Small molecules identified in human breast milk by untargeted LC-MS/MS

Breast milk donated by several hundred lactating parents to a milk biorepository was profiled by liquid chromatography with tandem mass spectrometry. Compounds were named by matching their fragmentation spectra to reference libraries, so the list covers only what could be matched and leaves out most milk constituents, including the bulk lactose, fats and oligosaccharides.

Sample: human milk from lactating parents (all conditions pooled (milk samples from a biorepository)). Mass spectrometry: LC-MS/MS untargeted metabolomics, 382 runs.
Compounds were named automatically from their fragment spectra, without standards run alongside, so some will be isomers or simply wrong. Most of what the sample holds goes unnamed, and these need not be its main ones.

- Pantothenic acid  seen in 379 of 382 runs
- Glutamic acid  seen in 377 of 382 runs
- CAR 2:0  seen in 373 of 382 runs
- Phosphocholine  seen in 345 of 382 runs
- Glycerophosphocholine  seen in 284 of 382 runs
- Glutamine  seen in 109 of 382 runs
- Citric acid  seen in 84 of 382 runs
- Riboflavin  seen in 64 of 382 runs
- Choline  seen in 30 of 382 runs
- pyroGlu-Pro  seen in 25 of 382 runs
- Kynurenine  seen in 22 of 382 runs

Water-soluble choline compounds are well represented: phosphocholine, glycerophosphocholine and free choline are the main forms in which milk supplies choline to the infant. Riboflavin, pantothenic acid and acetylcarnitine (CAR 2:0) are vitamins and carnitine species known to pass into milk.